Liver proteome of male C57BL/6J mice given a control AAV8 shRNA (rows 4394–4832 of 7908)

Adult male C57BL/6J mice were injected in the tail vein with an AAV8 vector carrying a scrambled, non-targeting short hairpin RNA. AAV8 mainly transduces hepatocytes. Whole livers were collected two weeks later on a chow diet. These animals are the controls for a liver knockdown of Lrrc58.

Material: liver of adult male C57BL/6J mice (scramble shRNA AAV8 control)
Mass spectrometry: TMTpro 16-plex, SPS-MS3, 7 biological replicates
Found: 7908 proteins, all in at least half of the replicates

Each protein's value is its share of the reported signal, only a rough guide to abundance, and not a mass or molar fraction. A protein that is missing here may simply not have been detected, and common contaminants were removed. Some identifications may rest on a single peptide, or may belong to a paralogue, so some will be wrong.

Prostacyclin synthase (Ptgis): 35 ppm; DENN domain-containing protein 5A (Dennd5a): 35 ppm; Poly(ADP-ribose) glycohydrolase (Parg): 35 ppm; UDP-N-acetylglucosamine transferase subunit ALG13 (Alg13): 35 ppm; Rho guanine nucleotide exchange factor 16 (Arhgef16): 35 ppm; Negative elongation factor A (Nelfa): 35 ppm; Maspardin (Spg21): 35 ppm; Leucine-rich HEV glycoprotein (Lrg1): 35 ppm; RNA N(6)-adenosine-methyltransferase METTL16 (Mettl16): 35 ppm; PX domain-containing protein 1 (Pxdc1): 35 ppm; Zinc finger protein 385A (Znf385a): 35 ppm; Kinase D-interacting substrate 220 (Kidins220): 35 ppm; Transmembrane protein 177 (Tmem177): 35 ppm; Band 4.1-like protein 1 (Epb41l1): 35 ppm; Iron-sulfur cluster assembly 2 homolog, mitochondrial (Isca2): 35 ppm; Angiopoietin-related protein 3 (Angptl3): 35 ppm; 3-beta-hydroxysteroid-Delta(8),Delta(7)-isomerase (Ebp): 35 ppm; Protein arginine N-methyltransferase 9 (Prmt9): 35 ppm; Ubiquitin-like modifier-activating enzyme 7 (Uba7): 35 ppm.
Coiled-coil domain-containing protein 86 (Ccdc86): 35 ppm; Protein phosphatase 3 catalytic subunit alpha (Ppp3ca): 35 ppm; ATP-binding cassette sub-family C member 9 (Abcc9): 35 ppm; Receptor-type tyrosine-protein phosphatase eta (Ptprj): 35 ppm; Tissue alpha-L-fucosidase (Fuca1): 35 ppm; Serine/threonine-protein kinase SIK3 (Sik3): 35 ppm; SWI/SNF-related matrix-associated actin-dependent regulator of chromatin subfamily E member 1 (Smarce1): 35 ppm; Probable U3 small nucleolar RNA-associated protein 11 (Utp11): 35 ppm; DENN domain-containing protein 2D (Dennd2d): 35 ppm; Hamartin (Tsc1): 35 ppm; H/ACA ribonucleoprotein complex subunit 2 (Nhp2): 35 ppm; Ribonuclease 4 (Rnase4): 35 ppm; ADP-ribosylhydrolase ARH1 (Adprh): 34 ppm; cGMP-dependent protein kinase 1 (Prkg1): 34 ppm; Kinesin-associated protein 3 (Kifap3): 34 ppm; Cytochrome c oxidase assembly factor 3 homolog, mitochondrial (Coa3): 34 ppm; Protein Njmu-R1 (Q9CYI0): 34 ppm; Immunity-related GTPase family Q protein (Irgq): 34 ppm; Zinc finger Ran-binding domain-containing protein 2 (Zranb2): 34 ppm.
Cytoplasmic polyadenylation element-binding protein 4 (Cpeb4): 34 ppm; Cleavage stimulation factor subunit 1 (Cstf1): 34 ppm; Interferon-induced protein with tetratricopeptide repeats 3 (Ifit3): 34 ppm; Mitogen-activated protein kinase kinase kinase 20 (Map3k20): 34 ppm; General transcription and DNA repair factor IIH helicase subunit XPD (Ercc2): 34 ppm; Succinyl-CoA:3-ketoacid coenzyme A transferase 1, mitochondrial (Oxct1): 34 ppm; Ribonuclease H2 subunit B (Rnaseh2b): 34 ppm; Transcription factor Sp1 (Sp1): 34 ppm; SWI/SNF-related matrix-associated actin-dependent regulator of chromatin subfamily B member 1 (Smarcb1): 34 ppm; Translocating chain-associated membrane protein 1 (Tram1): 34 ppm; Protein S100-A6 (S100a6): 34 ppm; Protein ZNRD2 (Znrd2): 34 ppm; Cyclic AMP-dependent transcription factor ATF-7 (Atf7): 34 ppm; InaD-like protein (Patj): 34 ppm; Integrator complex subunit 7 (Ints7): 34 ppm; Solute carrier family 25 member 47 (Slc25a47): 34 ppm; Prolyl-tRNA synthetase associated domain-containing protein 1 (Prorsd1): 34 ppm; Trimeric intracellular cation channel type B (Tmem38b): 34 ppm; Hyaluronidase-1 (Hyal1): 34 ppm.
Platelet glycoprotein Ib alpha chain (Gp1ba): 34 ppm; UPF0729 protein C18orf32 homolog (Q91WE4): 34 ppm; DNA replication licensing factor MCM4 (Mcm4): 34 ppm; P2X purinoceptor (P2rx4): 34 ppm; Hexokinase-3 (Hk3): 34 ppm; Rho GDP-dissociation inhibitor 2 (Arhgdib): 34 ppm; Enhancer of mRNA-decapping protein 3 (Edc3): 34 ppm; D-2-hydroxyglutarate dehydrogenase, mitochondrial (D2hgdh): 34 ppm; Rho-related GTP-binding protein RhoD (Rhod): 34 ppm; COMM domain-containing protein 2 (Commd2): 34 ppm; Ribosomal RNA-processing protein 8 (Rrp8): 34 ppm; Ras GTPase-activating protein 3 (Rasa3): 34 ppm; Cyclin-dependent kinase 2-interacting protein (Cinp): 34 ppm; Retinoic acid receptor responder protein 2 (Rarres2): 34 ppm; Sushi domain-containing protein 2 (Susd2): 34 ppm; Partner of Y14 and mago (Pym1): 34 ppm; Lactosylceramide alpha-2,3-sialyltransferase (St3gal5): 34 ppm; Stonin-1 (Ston1): 34 ppm; Ubiquitin carboxyl-terminal hydrolase CYLD (Cyld): 34 ppm.
Integrin-linked kinase-associated serine/threonine phosphatase 2C (Ilkap): 34 ppm; General transcription factor 3C polypeptide 5 (Gtf3c5): 34 ppm; Beta/gamma crystallin domain-containing protein 3 (Crybg3): 34 ppm; DIS3-like exonuclease 1 (Dis3l): 34 ppm; E3 ubiquitin-protein ligase RBX1 (Rbx1): 34 ppm; WD repeat-containing protein 53 (Wdr53): 34 ppm; Collagen alpha-2(IV) chain (Col4a2): 34 ppm; Methyl-CpG-binding domain protein 3 (Mbd3): 34 ppm; Ataxin-3 (Atxn3): 34 ppm; Nucleotide sugar transporter SLC35D1 (Slc35d1): 34 ppm; Crystallin beta-gamma domain-containing 1 (Crybg1): 34 ppm; Macoilin (Maco1): 34 ppm; Something about silencing protein 10 (Utp3): 34 ppm; tRNA pseudouridine synthase-like 1 (Pusl1): 33 ppm; Deoxyguanosine kinase, mitochondrial (Dguok): 33 ppm; U6 snRNA-associated Sm-like protein LSm4 (Lsm4): 33 ppm; Chloride channel protein 2 (Clcn2): 33 ppm; Src kinase-associated phosphoprotein 2 (Skap2): 33 ppm; Ribosomal protein S6 kinase beta-1 (Rps6kb1): 33 ppm.
Dynactin subunit 5 (Dctn5): 33 ppm; E3 ubiquitin-protein ligase RNF10 (Rnf10): 33 ppm; Zinc finger CCCH type-containing 7 A (Zc3h7a): 33 ppm; DNA-directed RNA polymerase I subunit RPA1 (Polr1a): 33 ppm; Periplakin (Ppl): 33 ppm; Pre-mRNA-splicing factor CWC22 homolog (Cwc22): 33 ppm; Histone deacetylase 3 (Hdac3): 33 ppm; AP-5 complex subunit zeta-1 (Ap5z1): 33 ppm; Zinc finger protein ubi-d4 (Dpf2): 33 ppm; C-terminal-binding protein 1 (Ctbp1): 33 ppm; Methylated-DNA--protein-cysteine methyltransferase (Mgmt): 33 ppm; ER degradation-enhancing alpha-mannosidase-like protein 2 (Edem2): 33 ppm; Ectopic P granules protein 5 homolog (Epg5): 33 ppm; CCAAT/enhancer-binding protein beta (Cebpb): 33 ppm; DNA polymerase subunit gamma-2 (Polg2): 33 ppm; Muscleblind-like protein 1 (Mbnl1): 33 ppm; Breast cancer anti-estrogen resistance protein 3 homolog (Bcar3): 33 ppm; Pre-mRNA-processing factor 39 (Prpf39): 33 ppm; Ral GTPase-activating protein subunit beta (Ralgapb): 33 ppm.
DNA helicase B (Helb): 33 ppm; Cytochrome P450 4F3 (Cyp4f3): 33 ppm; Regulation of nuclear pre-mRNA domain-containing protein 1B (Rprd1b): 33 ppm; Protein kinase C delta type (Prkcd): 33 ppm; General transcription factor IIE subunit 1 (Gtf2e1): 33 ppm; 5'-nucleotidase (Nt5e): 33 ppm; RNA-binding motif protein 6 (Rbm6): 33 ppm; Dual specificity tyrosine-phosphorylation-regulated kinase 1A (Dyrk1a): 33 ppm; BLOC-1-related complex subunit 5 (Borcs5): 33 ppm; Ubiquitin-like protein ISG15 (Isg15): 33 ppm; Pancreatic alpha-amylase 2a5 (Amy2a5): 32 ppm; Gamma-aminobutyric acid receptor-associated protein-like 2 (Gabarapl2): 32 ppm; Signal peptide peptidase-like 2A (Sppl2a): 32 ppm; Protein kinase C beta type (Prkcb): 32 ppm; Nicotinamide N-methyltransferase (Nnmt): 32 ppm; Autotaxin (Enpp2): 32 ppm; DmX-like protein 1 (Dmxl1): 32 ppm; Enolase-phosphatase E1 (Enoph1): 32 ppm; CDP-diacylglycerol--inositol 3-phosphatidyltransferase (Cdipt): 32 ppm.
Rho guanine nucleotide exchange factor 18 (Arhgef18): 32 ppm; Regulator of MON1-CCZ1 complex (Rmc1): 32 ppm; Transmembrane protein 192 (Tmem192): 32 ppm; Golgi phosphoprotein 3-like (Golph3l): 32 ppm; Adaptin ear-binding coat-associated protein 2 (Necap2): 32 ppm; N-acylglucosamine 2-epimerase (Renbp): 32 ppm; Brain acid soluble protein 1 (Basp1): 32 ppm; Double-stranded RNA-specific adenosine deaminase (Adar): 32 ppm; Plexin-C1 (Plxnc1): 32 ppm; Chromobox protein homolog 1 (Cbx1): 32 ppm; [F-actin]-monooxygenase MICAL3 (Mical3): 32 ppm; YTH domain-containing family protein 2 (Ythdf2): 32 ppm; Dedicator of cytokinesis protein 8 (Dock8): 32 ppm; Zinc finger C3HC-type protein 1 (Zc3hc1): 32 ppm; Extracellular serine/threonine protein kinase FAM20C (Fam20c): 32 ppm; Large ribosomal subunit protein mL51 (Mrpl51): 32 ppm; KH homology domain-containing protein 4 (Khdc4): 32 ppm; Titin (Ttn): 32 ppm; Lysosomal acid phosphatase (Acp2): 32 ppm.
Peroxisomal membrane protein PEX16 (Pex16): 32 ppm; Methyltransferase-like 27 (Mettl27): 32 ppm; Ras-related protein Rab-13 (Rab13): 32 ppm; KICSTOR complex protein kaptin (Kptn): 32 ppm; Large ribosomal subunit protein uL22m (Mrpl22): 32 ppm; Selenocysteine insertion sequence-binding protein 2-like (Secisbp2l): 32 ppm; Pumilio homolog 2 (Pum2): 32 ppm; Leucine rich adaptor protein 1-like (Lurap1l): 32 ppm; Ubiquitin-conjugating enzyme E2 R1 (Cdc34): 32 ppm; Kelch-like protein 9 (Klhl9): 32 ppm; Rabenosyn-5 (Rbsn): 32 ppm; Dipeptidyl peptidase 8 (Dpp8): 32 ppm; U3 small nucleolar ribonucleoprotein protein IMP4 (Imp4): 32 ppm; WD repeat domain 36 (Wdr36): 32 ppm; Neurobeachin-like protein 2 (Nbeal2): 32 ppm; Squalene monooxygenase (Sqle): 32 ppm; PEST proteolytic signal-containing nuclear protein (Pcnp): 32 ppm; Ubiquinone biosynthesis O-methyltransferase, mitochondrial (Coq3): 32 ppm; Glycoprotein-N-acetylgalactosamine 3-beta-galactosyltransferase 1 (C1galt1): 32 ppm.
Plasma membrane calcium-transporting ATPase 4 (Atp2b4): 32 ppm; ATP-dependent RNA helicase DDX54 (Ddx54): 32 ppm; RISC-loading complex subunit TARBP2 (Tarbp2): 32 ppm; Glycogen [starch] synthase, muscle (Gys1): 32 ppm; KIF-binding protein (Kifbp): 32 ppm; LIM domain-containing protein 1 (Limd1): 32 ppm; Protein Hikeshi (Hikeshi): 32 ppm; Coiled-coil-helix-coiled-coil-helix domain-containing protein 7 (Chchd7): 32 ppm; Endoplasmic reticulum-Golgi intermediate compartment protein 2 (Ergic2): 32 ppm; Thioredoxin reductase-like selenoprotein T (Selenot): 32 ppm; Zinc finger protein 22 (Znf22): 32 ppm; Sulfhydryl oxidase 2 (Qsox2): 32 ppm; Coiled-coil domain-containing protein 91 (Ccdc91): 32 ppm; Heterogeneous nuclear ribonucleoprotein H3 (Hnrnph3): 32 ppm; Calcineurin B homologous protein 1 (Chp1): 31 ppm; Elongator complex protein 5 (Elp5): 31 ppm; Endophilin-B2 (Sh3glb2): 31 ppm; COP9 signalosome complex subunit 7a (Cops7a): 31 ppm; STE20/SPS1-related proline-alanine-rich protein kinase (Stk39): 31 ppm.
F-box only protein 30 (Fbxo30): 31 ppm; Condensin complex subunit 1 (Ncapd2): 31 ppm; MAP7 domain-containing protein 1 (Map7d1): 31 ppm; Phosphatidylinositol 5-phosphate 4-kinase type-2 alpha (Pip4k2a): 31 ppm; Apolipoprotein L 9b (Apol9b): 31 ppm; Alpha-galactosidase A (Gla): 31 ppm; Rab-like protein 6 (Rabl6): 31 ppm; Thioredoxin-related transmembrane protein 4 (Tmx4): 31 ppm; TP53-binding protein 1 (Tp53bp1): 31 ppm; N6-Methyl-AMP deaminase (Mapda): 31 ppm; 26S proteasome non-ATPase regulatory subunit 10 (Psmd10): 31 ppm; TBC1 domain family member 5 (Tbc1d5): 31 ppm; Integrator complex subunit 11 (Ints11): 31 ppm; Lipopolysaccharide-induced tumor necrosis factor-alpha factor homolog (Litaf): 31 ppm; Acyl carrier protein, mitochondrial (Ndufab1): 31 ppm; Zinc finger, MYND-type-containing 8 (Zmynd8): 31 ppm; Nuclear receptor-binding protein 2 (Nrbp2): 31 ppm; FYN-binding protein 2 (Fyb2): 31 ppm; Interferon-induced protein with tetratricopeptide repeats 2 (Ifit2): 31 ppm.
Vesicle-associated membrane protein 5 (Vamp5): 31 ppm; RCC1 and BTB domain-containing protein 1 (Rcbtb1): 31 ppm; Coiled-coil and C2 domain-containing protein 1B (Cc2d1b): 31 ppm; Mitotic spindle assembly checkpoint protein MAD1 (Mad1l1): 31 ppm; Vacuolar fusion protein MON1 homolog A (Mon1a): 31 ppm; Tubulin beta-4A chain (Tubb4a): 31 ppm; F-box-like/WD repeat-containing protein TBL1X (Tbl1x): 31 ppm; E3 ubiquitin-protein ligase MARCHF6 (Marchf6): 31 ppm; Serine/threonine-protein kinase VRK1 (Vrk1): 31 ppm; Ig heavy chain V region 6.96 (P18528): 31 ppm; Properdin (Cfp): 31 ppm; Serine/threonine-protein kinase LMTK2 (Lmtk2): 31 ppm; Non-histone chromosomal protein HMG-14 (Hmgn1): 31 ppm; Cytochrome b-c1 complex subunit 10 (Uqcr11): 31 ppm; Protein phosphatase 1 regulatory subunit 12C (Ppp1r12c): 31 ppm; GDP-fucose protein O-fucosyltransferase 2 (Pofut2): 31 ppm; Mediator of RNA polymerase II transcription subunit 23 (Med23): 31 ppm; Ankyrin repeat and KH domain-containing 1 (Ankhd1): 31 ppm; Vacuolar protein sorting-associated protein 33B (Vps33b): 31 ppm.
Hepatocyte growth factor-like protein (Mst1): 31 ppm; Nuclear factor 1 B-type (Nfib): 31 ppm; Motile sperm domain-containing protein 1 (Mospd1): 31 ppm; Ephrin type-A receptor 2 (Epha2): 31 ppm; Dipeptidase 1 (Dpep1): 31 ppm; NAD-dependent protein lipoamidase sirtuin-4, mitochondrial (Sirt4): 31 ppm; Zinc finger protein 592 (Znf592): 31 ppm; DnaJ homolog subfamily A member 4 (Dnaja4): 31 ppm; Peptidyl-prolyl cis-trans isomerase G (Ppig): 31 ppm; Cytochrome P450, family 4, subfamily f, polypeptide 17 (Cyp4f17): 30 ppm; Serine/threonine-protein kinase RIO3 (Riok3): 30 ppm; Alpha/beta-tubulin-N-acetyltransferase 9 (Nat9): 30 ppm; Mitochondrial import receptor subunit TOM22 homolog (Tomm22): 30 ppm; Serine/threonine-protein kinase TBK1 (Tbk1): 30 ppm; Creatine kinase M-type (Ckm): 30 ppm; Peroxisome assembly protein 12 (Pex12): 30 ppm; Metaxin (Mtx3): 30 ppm; Mannosyl-oligosaccharide 1,2-alpha-mannosidase IB (Man1a2): 30 ppm; Exosome complex component RRP4 (Exosc2): 30 ppm.
ESF1 homolog (Esf1): 30 ppm; MOB kinase activator 1B (Mob1b): 30 ppm; Mitogen-activated protein kinase 12 (Mapk12): 30 ppm; Protein FAM185A (Fam185a): 30 ppm; ELMO domain-containing protein 2 (Elmod2): 30 ppm; Small ubiquitin-related modifier 3 (Sumo3): 30 ppm; Cytochrome P450 4A12B (Cyp4a12b): 30 ppm; Prothymosin alpha (Ptma): 30 ppm; DNL-type zinc finger protein (Dnlz): 30 ppm; Protein Niban 2 (Niban2): 30 ppm; Merlin (Nf2): 30 ppm; ATP synthase mitochondrial F1 complex assembly factor 2 (Atpaf2): 30 ppm; Exostosin-2 (Ext2): 30 ppm; Serine/threonine-protein kinase 25 (Stk25): 30 ppm; Receptor-type tyrosine-protein phosphatase beta (Ptprb): 30 ppm; USP6 N-terminal-like protein (Usp6nl): 30 ppm; Phagosome assembly factor 1 (Phaf1): 30 ppm; Claudin-3 (Cldn3): 30 ppm; Glypican-4 (Gpc4): 30 ppm.
Pleckstrin homology domain-containing family G member 3 (Plekhg3): 30 ppm; Striatin-interacting protein 1 (Strip1): 30 ppm; Small ribosomal subunit protein uS2m (Mrps2): 30 ppm; 5'-3' exonuclease PLD4 (Pld4): 30 ppm; Splicing regulator SDE2 (Sde2): 30 ppm; Splicing factor 3B subunit 4 (Sf3b4): 30 ppm; ATP-dependent RNA helicase DDX24 (Ddx24): 30 ppm; Microtubule-associated protein RP/EB family member 2 (Mapre2): 30 ppm; YTH domain-containing protein 1 (Ythdc1): 30 ppm; Protein argonaute-1 (Ago1): 30 ppm; Steroid receptor RNA activator 1 (Sra1): 30 ppm; Immunoglobulin kappa chain variable 12-41 (Igkv12-41): 30 ppm; Transport and Golgi organization 2 homolog (Tango2): 30 ppm; Probable RNA-binding protein 19 (Rbm19): 30 ppm; Zinc finger protein-like 1 (Zfpl1): 30 ppm; Kinesin light chain (Klc2): 30 ppm; Prolyl 3-hydroxylase OGFOD1 (Ogfod1): 30 ppm; ER membrane protein complex subunit 4 (Emc4): 30 ppm; E3 ubiquitin-protein ligase TRIM33 (Trim33): 30 ppm.
Guanine nucleotide-binding protein G(T) subunit gamma-T1 (Gngt1): 30 ppm; Protein lin-7 homolog C (Lin7c): 30 ppm; Flap endonuclease 1 (Fen1): 30 ppm; Zinc finger SWIM domain-containing protein 8 (Zswim8): 30 ppm; Protein SDA1 homolog (Sdad1): 30 ppm; SUN domain-containing protein 1 (Sun1): 30 ppm; Double-strand break repair protein MRE11 (Mre11): 30 ppm; Coiled-coil domain-containing protein 50 (Ccdc50): 30 ppm; Surfeit locus protein 6 (Surf6): 30 ppm; COX assembly mitochondrial protein 2 homolog (Cmc2): 30 ppm; Dolichol-phosphate mannosyltransferase subunit 3 (Dpm3): 29 ppm; Meiosis regulator and mRNA stability factor 1 (Marf1): 29 ppm; Protein GPR107 (Gpr107): 29 ppm; Mitochondrial adenyl nucleotide antiporter SLC25A24 (Slc25a24): 29 ppm; MOB-like protein phocein (Mob4): 29 ppm; Zinc finger protein 512B (Zfp512b): 29 ppm; CWF19-like protein 2 (Cwf19l2): 29 ppm; Glycogen synthase kinase-3 alpha (Gsk3a): 29 ppm; Palmitoyltransferase ZDHHC5 (Zdhhc5): 29 ppm.
Charged multivesicular body protein 1B2 (Chmp1b2): 29 ppm; THO complex subunit 6 homolog (Thoc6): 29 ppm; SAYSvFN domain-containing protein 1 (Saysd1): 29 ppm; A-kinase anchor protein 10, mitochondrial (Akap10): 29 ppm; MAGUK p55 subfamily member 7 (Mpp7): 29 ppm; Hepcidin (Hamp): 29 ppm; Cytochrome c oxidase subunit 6A1, mitochondrial (Cox6a1): 29 ppm; DnaJ homolog subfamily C member 10 (Dnajc10): 29 ppm; Mitochondrial import inner membrane translocase subunit Tim23 (Timm23): 29 ppm; Mediator of RNA polymerase II transcription subunit 12 (Med12): 29 ppm; General transcription factor IIIC, polypeptide 3 (Gtf3c3): 29 ppm; Phosphatidylinositol-3,5-bisphosphate 3-phosphatase MTMR3 (Mtmr3): 29 ppm; Amine oxidase [copper-containing] 3 (Aoc3): 29 ppm; Ran-binding protein 10 (Ranbp10): 29 ppm; Mesoderm induction early response protein 1 (Mier1): 29 ppm; Caspase recruitment domain family, member 6 (Card6): 29 ppm; LYR motif-containing protein 9 (Lyrm9): 29 ppm; DALR anticodon-binding domain-containing protein 3 (Dalrd3): 29 ppm; Phospholipid-transporting ATPase ABCA3 (Abca3): 29 ppm.
E3 ubiquitin-protein ligase RNF149 (Rnf149): 29 ppm; Protein-tyrosine sulfotransferase 2 (Tpst2): 29 ppm; Peroxisomal membrane protein PEX13 (Pex13): 29 ppm; Protein prenyltransferase alpha subunit repeat-containing 1 (Ptar1): 29 ppm; BLOC-1-related complex subunit 8 (Borcs8): 29 ppm; Acyl-coenzyme A thioesterase MBLAC2 (Mblac2): 29 ppm; RalBP1-associated Eps domain-containing protein 2 (Reps2): 29 ppm; Protein S100-A10 (S100a10): 29 ppm; Diacylglycerol lipase-beta (Daglb): 29 ppm; TIP41-like protein (Tiprl): 29 ppm; 2'-5'-oligoadenylate synthase 3 (Oas3): 29 ppm; Cytochrome c oxidase subunit 7A2-like, mitochondrial (Cox7a2l): 29 ppm; PDZ domain-containing protein MAGIX (Magix): 29 ppm; ATP synthase F(0) complex subunit 8 (Mtatp8): 29 ppm; Lysozyme C-2 (Lyz2): 29 ppm; RalA-binding protein 1 (Ralbp1): 29 ppm; Interferon-activable protein 205-A (Ifi205a): 29 ppm; Ribokinase (Rbks): 29 ppm; Interleukin-1 receptor type 1 (Il1r1): 29 ppm.
Carboxypeptidase B2 (Cpb2): 29 ppm; Palmitoyl-protein thioesterase ABHD10, mitochondrial (Abhd10): 29 ppm; Large ribosomal subunit protein mL42 (Mrpl42): 29 ppm; Galectin-related protein (Lgalsl): 29 ppm; Exocyst complex component 3-like 2 (Exoc3l2): 29 ppm; Hsp90 co-chaperone Cdc37-like 1 (Cdc37l1): 29 ppm; Integral membrane protein GPR180 (Gpr180): 29 ppm; Vascular non-inflammatory molecule 3 (Vnn3): 28 ppm; Z-DNA-binding protein 1 (Zbp1): 28 ppm; Sodium/hydrogen exchanger 1 (Slc9a1): 28 ppm; Nitric oxide synthase-interacting protein (Nosip): 28 ppm; Thioredoxin domain-containing protein 15 (Txndc15): 28 ppm; Cell growth-regulating nucleolar protein (Lyar): 28 ppm; Tubulointerstitial nephritis antigen-like (Tinagl1): 28 ppm; Small VCP/p97-interacting protein (Svip): 28 ppm; Rho GTPase-activating protein 45 (Arhgap45): 28 ppm; DnaJ homolog subfamily C member 16 (Dnajc16): 28 ppm; SPARC-related modular calcium-binding protein 1 (Smoc1): 28 ppm; Choline kinase alpha (Chka): 28 ppm.
CDP-diacylglycerol--glycerol-3-phosphate 3-phosphatidyltransferase, mitochondrial (Pgs1): 28 ppm; ORM1-like protein 3 (Ormdl3): 28 ppm; Beta-centractin (Actr1b): 28 ppm; Ubiquitin carboxyl-terminal hydrolase 33 (Usp33): 28 ppm; C-terminal-binding protein 2 (Ctbp2): 28 ppm; Mitogen-activated protein kinase kinase kinase kinase 3 (Map4k3): 28 ppm; Nuclear autoantigen Sp-100 (Sp100): 28 ppm; Peroxisomal membrane protein 3 (Pex2): 28 ppm; Protein FAM25A (Fam25a): 28 ppm; Nucleoporin p58/p45 (Nup58): 28 ppm; H(+)/Cl(-) exchange transporter 7 (Clcn7): 28 ppm; E3 ubiquitin-protein ligase MYCBP2 (Mycbp2): 28 ppm; Cadherin-related family member 5 (Cdhr5): 28 ppm; Calponin-2 (Cnn2): 28 ppm; Metastasis-associated protein MTA3 (Mta3): 28 ppm; Ubiquitin-like protein ATG12 (Atg12): 28 ppm; GRB10-interacting GYF protein 1 (Gigyf1): 28 ppm; NF-kappa-B inhibitor alpha (Nfkbia): 28 ppm; Sodium- and chloride-dependent GABA transporter 3 (Slc6a11): 28 ppm.
Transcription factor p65 (Rela): 28 ppm; Mitochondrial inner membrane protease subunit 1 (Immp1l): 28 ppm; ATP-binding cassette sub-family G member 8 (Abcg8): 28 ppm; BET1 homolog (Bet1): 28 ppm; Tetratricopeptide repeat protein 33 (Ttc33): 28 ppm; WD repeat-containing protein 46 (Wdr46): 28 ppm; Cyclin-dependent kinase 4 (Cdk4): 28 ppm; Protein phosphatase 1 regulatory subunit 37 (Ppp1r37): 28 ppm; L-seryl-tRNA(Sec) kinase (Pstk): 28 ppm; Mediator of RNA polymerase II transcription subunit 24 (Med24): 28 ppm; WD repeat-containing protein 70 (Wdr70): 28 ppm; Integrin alpha-6 (Itga6): 28 ppm; E3 ubiquitin-protein ligase TRIM23 (Trim23): 28 ppm; Periodic tryptophan protein 2 homolog (Pwp2): 28 ppm; Probable gluconokinase (Idnk): 28 ppm; Serum amyloid A-4 protein (Saa4): 28 ppm; Partitioning defective 3 homolog B (Pard3b): 28 ppm; Terminal nucleotidyltransferase 4B (Tent4b): 28 ppm; 6-phosphofructo-2-kinase/fructose-2, 6-biphosphatase 3 splice variant 2 (Pfkfb3): 28 ppm.
Vacuolar protein sorting-associated protein 26C (Vps26c): 28 ppm; Endonuclease/exonuclease/phosphatase family domain-containing protein 1 (Eepd1): 28 ppm; Interferon-related developmental regulator 2 (Ifrd2): 28 ppm; Coiled-coil domain-containing protein 9 (Ccdc9): 28 ppm; Protein phosphatase 1 regulatory subunit 12B (Ppp1r12b): 28 ppm; Aldo-keto reductase family 1, member B10 (aldose reductase) (Akr1b10): 28 ppm; Synaptophysin-like protein 1 (Sypl1): 28 ppm; Syntaxin-binding protein 6 (Stxbp6): 28 ppm; Eukaryotic translation initiation factor 4E type 2 (Eif4e2): 28 ppm; Nuclear factor related to kappa-B-binding protein (Nfrkb): 28 ppm; Divergent protein kinase domain 2A (Dipk2a): 28 ppm; Family with sequence similarity 171, member A1 (Fam171a1): 27 ppm; Exosome complex component RRP46 (Exosc5): 27 ppm; MICOS complex subunit MIC13 (Micos13): 27 ppm; Solute carrier organic anion transporter family member 2A1 (Slco2a1): 27 ppm; F-box only protein 4 (Fbxo4): 27 ppm; Translation machinery-associated protein 7 (Tma7): 27 ppm; Periodic tryptophan protein 1 homolog (Pwp1): 27 ppm; Syntaxin-7 (Stx7): 27 ppm.
Serine racemase (Srr): 27 ppm; Bone morphogenetic protein 1 (Bmp1): 27 ppm; Procollagen galactosyltransferase 1 (Colgalt1): 27 ppm; Exosome complex component RRP40 (Exosc3): 27 ppm; Serine/threonine-protein phosphatase 2A 56 kDa regulatory subunit beta isoform (Ppp2r5b): 27 ppm; Large ribosomal subunit protein mL64 (Gadd45gip1): 27 ppm; Signal-induced proliferation-associated 1-like protein 1 (Sipa1l1): 27 ppm; Protein KHNYN (Khnyn): 27 ppm; Serine/threonine-protein kinase STK11 (Stk11): 27 ppm; Disintegrin and metalloproteinase domain-containing protein 17 (Adam17): 27 ppm; Regulation of nuclear pre-mRNA domain-containing protein 2 (Rprd2): 27 ppm; Mitochondrial import inner membrane translocase subunit Tim22 (Timm22): 27 ppm; Pentatricopeptide repeat-containing protein 2, mitochondrial (Ptcd2): 27 ppm; Transmembrane protein 201 (Tmem201): 27 ppm; Iron-sulfur cluster assembly 1 homolog, mitochondrial (Isca1): 27 ppm; RNA-binding protein with serine-rich domain 1 (Rnps1): 27 ppm; Predicted gene 4756 (Gm4756): 27 ppm; Transcription factor SOX-5 (Sox5): 27 ppm; StAR-related lipid transfer protein 7, mitochondrial (Stard7): 27 ppm.
TGF-beta-activated kinase 1 and MAP3K7-binding protein 1 (Tab1): 27 ppm; Octanoyl-[acyl-carrier-protein]:protein N-octanoyltransferase LIPT2, mitochondrial (Lipt2): 27 ppm.